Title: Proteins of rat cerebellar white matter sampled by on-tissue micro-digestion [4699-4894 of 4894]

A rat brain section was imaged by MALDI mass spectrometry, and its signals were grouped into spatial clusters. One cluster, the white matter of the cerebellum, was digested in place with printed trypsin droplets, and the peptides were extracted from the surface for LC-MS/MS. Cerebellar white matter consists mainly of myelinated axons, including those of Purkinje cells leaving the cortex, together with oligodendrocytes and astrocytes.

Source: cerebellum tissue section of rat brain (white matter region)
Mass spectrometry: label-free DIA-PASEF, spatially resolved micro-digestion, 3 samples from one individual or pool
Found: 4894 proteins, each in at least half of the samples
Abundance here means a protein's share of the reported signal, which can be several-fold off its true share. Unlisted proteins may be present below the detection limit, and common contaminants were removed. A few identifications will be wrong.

rank,gene,accession,share (ppm)
4699,Pcdhb7,A6J363,3.8
4700,Gpam,P97564,3.8
4701,Nudt19,Q6AYD9,3.8
4702,Gabpa,A0A8I6GML2,3.8
4703,Pllp,P47987,3.8
4704,Secisbp2l,A0A8I6GIQ2,3.8
4705,Ift122,A0A0G2JZL6,3.8
4706,Dnajb14,A0A0G2JTM9,3.7
4707,Fhod3,A0A1W2Q6D5,3.7
4708,Dhrs1,A0A8I5ZRF1,3.7
4709,Dact3,M0R4J7,3.7
4710,Tdrd3,Q66HC1,3.7
4711,Ednrb,P21451,3.7
4712,Osbpl7,A6HIJ1,3.7
4713,Igf2r,A6KJW4,3.7
4714,Klhl22,D3ZZC3,3.7
4715,Cldn10,A6HUG9,3.7
4716,Snx7,F7EXP7,3.7
4717,Rig1,A0A8I6AN81,3.6
4718,Gng7,P43425,3.6
4719,Vhl,Q64259,3.6
4720,Crnkl1,P63155,3.6
4721,Pam,P14925,3.6
4722,Stk4,A0A8I5ZJB8,3.6
4723,Podxl2,A0A8I5Y155,3.6
4724,Rap2c,A6JMT3,3.6
4725,Hcn3,Q9JKA8,3.6
4726,Zfr2,A0A8I5Y1D0,3.6
4727,Svil,A0A8I5ZT25,3.6
4728,Clptm1l,A6JUX5,3.6
4729,Tsc22d3,A0A8I5ZQF5,3.6
4730,Kpna2,A0A8I5Y0C8,3.6
4731,Smchd1,D4AAG8,3.6
4732,Rab35,Q5U316,3.5
4733,Cntnap4,A6IZC7,3.5
4734,Vps37a,A0A8I6GCD4,3.5
4735,Os9,Q5RKH6,3.5
4736,Ctdsp1,B1WC24,3.5
4737,Ksr2,M0RBD3,3.5
4738,Rbm4b,Q64LC9,3.5
4739,Cdc40,B2RYC1,3.5
4740,Gng4,A6KTD1,3.5
4741,Anapc2,B2RYJ1,3.5
4742,Exog,A6I3W8,3.5
4743,Plxnb3,D3ZLH5,3.4
4744,Snx32,F1LU14,3.4
4745,Ltn1,F1M9Q3,3.4
4746,Prmt7,Q5U4E8,3.4
4747,Smarcd1,A6KCH0,3.4
4748,Ahctf1,A0A0G2K160,3.4
4749,Zeb2,A0A0G2K8T6,3.4
4750,Nexn,Q9Z2J4,3.4
4751,Tpgs1,A6K8Z2,3.4
4752,Mast3,A0A0G2JVL3,3.4
4753,Cth,P18757,3.3
4754,rCG_54352,A6J8P3,3.3
4755,Vcam1,P29534,3.3
4756,C9orf72,Q66HC3,3.3
4757,Pank2,A6HQD5,3.3
4758,Adarb1,P51400,3.3
4759,Ppp1r10,O55000,3.3
4760,Caap1,A6JRG1,3.3
4761,Prpsap1,Q63468,3.3
4762,Nup133,A0A8I6A7P7,3.3
4763,Commd4,A0A0G2K6N9,3.3
4764,Mars2,A6IP18,3.2
4765,Cpeb4,A0A0G2K3Y6,3.2
4766,Pde4dip,Q9WUJ3,3.2
4767,Hecw1,A0A8I5ZQP0,3.2
4768,Stom,A0A8I5ZV26,3.2
4769,Xkr7,Q5GH56,3.2
4770,Wdr18,Q499N3,3.2
4771,Heca,A6JP91,3.1
4772,Wdr81,D4A929,3.1
4773,Igh-6,Q569B3,3.1
4774,Kctd2,F1M5Q3,3.1
4775,Mtmr3,Q5PQT2,3.1
4776,Impdh1,D3ZLZ7,3.1
4777,Tpbg,Q5PQV5,3.1
4778,Tmem200c,M0R5E3,3.1
4779,Sorcs1,A0A8I5ZLQ5,3
4780,Cnot4,A0A8I5ZNZ5,3
4781,Serpinb1b,A6J7I6,3
4782,Esam,Q6AYD4,3
4783,Ncan,P55067,3
4784,Adcyap1r1,P32215,3
4785,Exosc4,D4A4Y0,3
4786,Cdh5,A6JXX3,3
4787,Bod1l1,A0A8I6A1A3,2.9
4788,Phf6,A6KUK6,2.9
4789,Cntn3,Q62682,2.9
4790,Irs1,P35570,2.9
4791,Gpn1,A0A0G2JWR0,2.9
4792,Snx14,A0A8I5YBU7,2.9
4793,Gprasp2,D4A542,2.9
4794,Mtrf1l,Q4V7E5,2.9
4795,Dph2,Q568Y2,2.9
4796,Sil1,Q6P6S4,2.9
4797,Dhx57,A0A0G2JZH9,2.9
4798,Nat10,A6HNS0,2.9
4799,Prune2,A0A8I6ADU8,2.9
4800,Stx18,Q68FW4,2.8
4801,Ptprg,A0A0G2K561,2.8
4802,C1h11orf58,A0A8I6AVK1,2.8
4803,Rnf170,A0A8I5Y6F4,2.8
4804,Eif2ak4,D4A7V9,2.8
4805,Mrpl23,Q63750,2.8
4806,Aktip,Q5FVH4,2.8
4807,Enpep,P50123,2.7
4808,Pak4,B5DF62,2.7
4809,Zhx3,Q80Z36,2.7
4810,Ace,P47820,2.7
4811,Glmn,A0A0G2K255,2.7
4812,Jakmip1,Q3SWS9,2.7
4813,Maea,Q5RKJ1,2.7
4814,Telo2,D3ZQ30,2.7
4815,Heatr1,A6KN33,2.7
4816,Ociad2,A0A8I5XVM7,2.7
4817,Cpsf2,A0A0G2KA08,2.6
4818,Clic6,Q811Q2,2.6
4819,Coa4,A0A8I6GLA4,2.6
4820,Wsb2,A0A8I6AQQ7,2.6
4821,Gucy1a1,P19686,2.6
4822,Nmnat3,A6I2B1,2.6
4823,Cnnm4,P0C588,2.6
4824,Fam107a,M0R3K6,2.5
4825,Vldlr,P98166,2.5
4826,Kxd1,Q5M853,2.5
4827,Slc9a8,Q4L208,2.5
4828,Arhgdib,A0A8I5ZXI2,2.5
4829,Bnip3,A0A8I6AQ99,2.5
4830,Slc30a3,Q6QIX3,2.4
4831,Crabp1,P62966,2.4
4832,Tyro3,P55146,2.4
4833,Exosc10,A0A8I6A9D5,2.4
4834,Dusp12,Q9JIM4,2.3
4835,Ciao3,Q5BK18,2.3
4836,Mroh1,A0A0G2JV05,2.3
4837,Arhgap17,Q99N37,2.3
4838,Gabra3,P20236,2.3
4839,Inhca,A0A0G2K896,2.3
4840,Bgn,P47853,2.2
4841,Mrpl47,A0A8I6ASN1,2.2
4842,Zc3h11a,A6IC84,2.2
4843,Akr7a3,P38918,2.2
4844,Tfb1m,Q811P6,2.2
4845,Cep97,A6IQR0,2.2
4846,Wdsub1,Q5FVN8,2.1
4847,Unc5b,O08722,2.1
4848,Atg4c,A0A8I5ZXZ8,2.1
4849,Aar2,A0A0G2K0P7,2.1
4850,Ppp4r1,Q8VI02,2
4851,Ptprn,Q63259,2
4852,Selenos,Q8VHV8,2
4853,Tut7,A0A8I6GE00,2
4854,Hace1,D3ZBM7,1.9
4855,Epha4,A6JW54,1.9
4856,Sephs2,A0A8I6AUE8,1.9
4857,Nmd3,A0A9K3Y797,1.9
4858,Rnf146,Q5XIK5,1.9
4859,rCG_20872,A6JDM5,1.9
4860,Snx13,A0A0G2JUH8,1.8
4861,Slc25a51,Q52KK3,1.8
4862,Asb1,A0A8I5ZYZ6,1.8
4863,Snx2,B2RYP4,1.8
4864,Robo1,O55005,1.8
4865,Slc2a13,Q921A2,1.7
4866,Inpp4b,Q9QWG5,1.7
4867,Ncor2,A0A0G2JU91,1.7
4868,Sult1d1,G3V9R3,1.7
4869,Abcc8,Q09429,1.7
4870,Fdft1,Q02769,1.7
4871,Ccnt1,A6KC89,1.7
4872,Dhx8,A6HJF0,1.7
4873,Kank1,A0A8I5ZQY2,1.6
4874,Sdf4,Q91ZS3,1.6
4875,Dzip3,A0A8I6ABS6,1.6
4876,Dennd4a,A0A8I6GM33,1.5
4877,Man2a2,A0A0G2JWG1,1.5
4878,Krit1,A0A8I6G7T1,1.5
4879,Anapc7,A6J196,1.5
4880,Mtpap,D3ZPN5,1.5
4881,Pcdha4,Q767I8,1.4
4882,Elovl4,D4ACH5,1.4
4883,Abcb11,O70127,1.4
4884,Sh2d5,A0A096MJD8,1.3
4885,Ttc33,A6KGE1,1.3
4886,Sh3bp5l,A0A0G2K734,1.3
4887,Prelid3a,A6IXU9,1.2
4888,rCG_49520,A6J315,1.2
4889,Camkmt,B0K012,1.2
4890,Exosc2,A0A8I5Y5D3,1.1
4891,Hycc1,A0A8I5ZKS4,1.1
4892,Yy1,A0A8I6A7Q7,1
4893,Adgrb2,A0A0G2K6N2,0.81
4894,Maged1,Q9ES73,0.77